Dlc1, Rho GTPase-activating protein 7 in Mus musculus

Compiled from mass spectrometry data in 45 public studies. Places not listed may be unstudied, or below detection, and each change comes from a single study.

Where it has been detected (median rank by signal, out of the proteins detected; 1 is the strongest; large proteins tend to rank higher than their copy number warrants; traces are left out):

liver endothelial cells: rank 1000 of 4100 (1 study)
glomeruli: rank 1700 of 9700 (1 study)
kidney glomerulus: rank 1700 of 8800 (1 study)
glomerular endothelial cells: rank 1200 of 4000 (1 study)
glomerulus: rank 3100 of 6300 (3 studies, 1900 to 3500)
liver sinusoidal endothelial cells: rank 3200 of 6500 (1 study)
lung: rank 3700 of 7400 (6 studies, 1400 to 4700)
gonadal adipose tissue: rank 3600 of 6400 (1 study)
thoracic aorta: rank 4300 of 7900 (1 study)
embryonic fibroblasts: rank 4200 of 7200 (4 studies, 3900 to 4700)
liver: rank 4400 of 7600 (6 studies, 1400 to 5600)
subcutaneous adipose tissue: rank 4700 of 8700 (1 study)
embryonic stem cells: rank 4300 of 7200 (4 studies, 4100 to 5000)
subcutaneous white adipose tissue: rank 4000 of 6100 (1 study)
brain endothelial cells: rank 4500 of 7200 (1 study)
brown adipose tissue: rank 4400 of 6600 (2 studies, 3600 to 5100)
CGR8 cells: rank 4200 of 6000 (1 study)
visceral adipose tissue: rank 5100 of 8700 (1 study)
striatum: rank 5100 of 8800 (1 study)
adipose tissue: rank 4500 of 6500 (1 study)
thalamus: rank 6100 of 8800 (1 study)
brain: rank 6500 of 9900 (1 study)

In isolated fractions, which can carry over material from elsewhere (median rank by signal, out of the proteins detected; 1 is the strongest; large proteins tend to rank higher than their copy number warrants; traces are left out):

embryonic stem cells, chromatin: rank 1500 of 7900 (1 study)

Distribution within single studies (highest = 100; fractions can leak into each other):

glomerular endothelial cells 100, podocytes 12, mesangial cells 11

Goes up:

4 weeks vs 1 week of age — brain of C57BL/6J mice — 2-fold (n=9)
24 h of epiblast-like cell induction vs untreated — mouse embryonic stem cells (E14TG2a) differentiated towards epiblast-like cells — 1.6-fold (n=4)
Pkp2 conditional knockout vs control — right ventricle of mice — 1.6-fold (n=5)

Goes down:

200 nM halofuginone (5 h) vs untreated, in eIF2α S/S cells — mouse embryonic fibroblasts with wild-type eIF2α (S/S) — 1.7-fold (n=2)
200 nM halofuginone (5 h) vs untreated, in eIF2α A/A cells — mouse embryonic fibroblasts with non-phosphorylatable eIF2α (S51A, A/A) — 1.6-fold (n=2)
2i + LIF medium vs serum + LIF medium — 46C mouse embryonic stem cells — 1.8-fold (n=2)

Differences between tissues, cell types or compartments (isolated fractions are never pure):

mesangial cells vs endothelial cells — Mus musculus — 8.9-fold lower (n=5)
podocytes vs endothelial cells — Mus musculus — 8-fold lower (n=5)

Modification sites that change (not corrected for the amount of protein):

S129 phosphorylation (Q9R0Z9): insulin stimulation vs no insulin, both untreated — 3T3-L1 adipocytes differentiated in culture from fibroblasts — 2.9-fold higher (n=4)
S129 phosphorylation (Q9R0Z9): insulin (100 nM, 10 min) vs no insulin, in control cells — mouse 3T3-L1 adipocytes differentiated in culture — 2.7-fold higher (n=6)
S129 phosphorylation (Q9R0Z9): insulin (100 nM, 10 min) vs no insulin, in dexamethasone-treated cells — mouse 3T3-L1 adipocytes differentiated in culture — 3.1-fold higher (n=4)
S129 phosphorylation (Q9R0Z9): insulin (100 nM, 10 min) vs no insulin, in MPQ-treated cells — mouse 3T3-L1 adipocytes differentiated in culture — 2.3-fold higher (n=4)
S129 phosphorylation (Q9R0Z9): insulin (100 nM, 10 min) vs no insulin, in antimycin A-treated cells — mouse 3T3-L1 adipocytes differentiated in culture — 1.6-fold higher (n=4); this study has 2 more such comparisons
S129 phosphorylation (Q9R0Z9): 72 h of epiblast-like cell induction vs untreated — mouse embryonic stem cells (E14TG2a) differentiated towards epiblast-like cells — quantified only in 0 min (n=4)
S159 phosphorylation (Q9R0Z9): dexamethasone vs untreated, both insulin-stimulated — mouse 3T3-L1 adipocytes differentiated in culture — 2.1-fold higher (n=4)
S159 phosphorylation (Q9R0Z9): dexamethasone vs untreated, both unstimulated — mouse 3T3-L1 adipocytes differentiated in culture — 2.1-fold higher (n=4)
S159 phosphorylation (Q9R0Z9): 72 h of epiblast-like cell induction vs untreated — mouse embryonic stem cells (E14TG2a) differentiated towards epiblast-like cells — quantified only in 0 min (n=4)
S206 phosphorylation (Q9R0Z9): insulin (100 nM, 10 min) vs no insulin, in control cells — mouse 3T3-L1 adipocytes differentiated in culture — quantified only in control insulin (n=6)
S206 phosphorylation (Q9R0Z9): insulin (100 nM, 10 min) vs no insulin, in MPQ-treated cells — mouse 3T3-L1 adipocytes differentiated in culture — quantified only in MPQ insulin (n=4)
S298 phosphorylation (Q9R0Z9): dexamethasone vs untreated, both insulin-stimulated — mouse 3T3-L1 adipocytes differentiated in culture — 2.6-fold higher (n=4)
S298 phosphorylation (Q9R0Z9): dexamethasone vs untreated, both unstimulated — mouse 3T3-L1 adipocytes differentiated in culture — 4-fold higher (n=4)
S298 phosphorylation (Q9R0Z9): 32 °C vs 37 °C, both in 350 mOsm/l medium — quiescent primary lung fibroblasts from mice, grown to confluence in culture — 1.7-fold lower (n=2)
S406 phosphorylation (Q9R0Z9): insulin stimulation vs no insulin, both untreated — 3T3-L1 adipocytes differentiated in culture from fibroblasts — 2.7-fold higher (n=4)
S406 phosphorylation (Q9R0Z9): insulin (100 nM, 10 min) vs no insulin, in control cells — mouse 3T3-L1 adipocytes differentiated in culture — 3.4-fold higher (n=6)
S406 phosphorylation (Q9R0Z9): insulin (100 nM, 10 min) vs no insulin, in dexamethasone-treated cells — mouse 3T3-L1 adipocytes differentiated in culture — 1.5-fold higher (n=4)
S406 phosphorylation (Q9R0Z9): insulin (100 nM, 10 min) vs no insulin, in MPQ-treated cells — mouse 3T3-L1 adipocytes differentiated in culture — 4.2-fold higher (n=4)
S406 phosphorylation (Q9R0Z9): insulin (100 nM, 10 min) vs no insulin, in antimycin A-treated cells — mouse 3T3-L1 adipocytes differentiated in culture — 2.3-fold higher (n=4); this study has 3 more such comparisons
S433 phosphorylation (Q9R0Z9): 1-NM-PP1 vs DMSO pretreatment, both with 4OHT induction — Erk1-knockout, Erk2-null mouse embryonic stem cells expressing analogue-sensitive Erk2 Q103A and inducible cRAF-ErT2 — 2.3-fold lower (n=3)
S438 phosphorylation (Q9R0Z9): chronic insulin vs untreated, both insulin-stimulated — mouse 3T3-L1 adipocytes differentiated in culture — 4.6-fold higher (n=4)
S499 phosphorylation (Q9R0Z9): insulin (100 nM, 10 min) vs no insulin, in control cells — mouse 3T3-L1 adipocytes differentiated in culture — 3.3-fold lower (n=6)
S510 phosphorylation (Q9R0Z9): insulin (100 nM, 10 min) vs no insulin, in control cells — mouse 3T3-L1 adipocytes differentiated in culture — 2.3-fold higher (n=6)
S510 phosphorylation (Q9R0Z9): insulin (100 nM, 10 min) vs no insulin, in dexamethasone-treated cells — mouse 3T3-L1 adipocytes differentiated in culture — 3.2-fold higher (n=4)
S510 phosphorylation (Q9R0Z9): TNF vs untreated, both insulin-stimulated — mouse 3T3-L1 adipocytes differentiated in culture — 1.8-fold lower (n=4)
S510 phosphorylation (Q9R0Z9): etoposide (0.5 µM, 4 h) vs untreated — mouse embryonic stem cells grown in SILAC medium — 1.7-fold lower (n=2)
S550 phosphorylation (Q9R0Z9): 450 mOsm/l medium vs 350 mOsm/l control, both at 37 °C — quiescent primary lung fibroblasts from mice, grown to confluence in culture — 1.4-fold higher (n=2)
S86 phosphorylation (Q9R0Z9): insulin (100 nM, 10 min) vs no insulin, in control cells — mouse 3T3-L1 adipocytes differentiated in culture — 1.9-fold higher (n=6)
S86 phosphorylation (Q9R0Z9): insulin (100 nM, 10 min) vs no insulin, in dexamethasone-treated cells — mouse 3T3-L1 adipocytes differentiated in culture — 1.9-fold higher (n=4)
S86 phosphorylation (Q9R0Z9): insulin (100 nM, 10 min) vs no insulin, in MPQ-treated cells — mouse 3T3-L1 adipocytes differentiated in culture — 2.2-fold higher (n=4)
S86 phosphorylation (Q9R0Z9): dexamethasone vs untreated, both insulin-stimulated — mouse 3T3-L1 adipocytes differentiated in culture — 1.6-fold higher (n=4)
S86 phosphorylation (Q9R0Z9): dexamethasone vs untreated, both unstimulated — mouse 3T3-L1 adipocytes differentiated in culture — 1.6-fold higher (n=4)
S86 phosphorylation (Q9R0Z9): 450 mOsm/l medium vs 350 mOsm/l control, both at 37 °C — quiescent primary lung fibroblasts from mice, grown to confluence in culture — 1.5-fold higher (n=2)
S89 phosphorylation (Q9R0Z9): insulin (100 nM, 10 min) vs no insulin, in control cells — mouse 3T3-L1 adipocytes differentiated in culture — 2-fold lower (n=6)
S89 phosphorylation (Q9R0Z9): insulin (100 nM, 10 min) vs no insulin, in dexamethasone-treated cells — mouse 3T3-L1 adipocytes differentiated in culture — 1.6-fold lower (n=4)
S89 phosphorylation (Q9R0Z9): insulin (100 nM, 10 min) vs no insulin, in TNF-treated cells — mouse 3T3-L1 adipocytes differentiated in culture — 1.9-fold lower (n=4)
S89 phosphorylation (Q9R0Z9): insulin (100 nM, 10 min) vs no insulin, in MPQ-treated cells — mouse 3T3-L1 adipocytes differentiated in culture — 1.7-fold lower (n=4); this study has 4 more such comparisons
S89 phosphorylation (Q9R0Z9): etoposide (0.5 µM, 4 h) vs untreated — mouse embryonic stem cells grown in SILAC medium — 2.4-fold lower (n=2)
S89 phosphorylation (Q9R0Z9): 4OHT induction of cRAF-ErT2 (2 h) vs non-induced, both with DMSO — Erk1-knockout, Erk2-null mouse embryonic stem cells expressing analogue-sensitive Erk2 Q103A and inducible cRAF-ErT2 — 1.9-fold lower (n=3)
S89 phosphorylation (Q9R0Z9): 450 mOsm/l medium vs 350 mOsm/l control, both at 37 °C — quiescent primary lung fibroblasts from mice, grown to confluence in culture — 1.4-fold higher (n=2)
S89 phosphorylation (Q9R0Z9): day 3 vs day 1 after plating, Erk1 R84H — mouse NIH3T3 cell clones stably expressing human Erk1 — 2.4-fold higher (n=3)
S933 phosphorylation (Q96QB1): 1-NM-PP1 vs DMSO pretreatment, both with 4OHT induction — Erk1-knockout, Erk2-null mouse embryonic stem cells expressing analogue-sensitive Erk2 Q103A and inducible cRAF-ErT2 — 1.7-fold higher (n=3)
S98 phosphorylation (Q9R0Z9): 450 mOsm/l medium vs 350 mOsm/l control, both at 37 °C — quiescent primary lung fibroblasts from mice, grown to confluence in culture — 1.6-fold higher (n=2)
T146 phosphorylation (Q9R0Z9): TNF vs untreated, both insulin-stimulated — mouse 3T3-L1 adipocytes differentiated in culture — 5.7-fold higher (n=4)
T146 phosphorylation (Q9R0Z9): dexamethasone vs untreated, both unstimulated — mouse 3T3-L1 adipocytes differentiated in culture — 2.5-fold higher (n=4)
T332 phosphorylation (Q9R0Z9): 4OHT induction of cRAF-ErT2 (2 h) vs non-induced, both with DMSO — Erk1-knockout, Erk2-null mouse embryonic stem cells expressing analogue-sensitive Erk2 Q103A and inducible cRAF-ErT2 — 1.6-fold higher (n=3)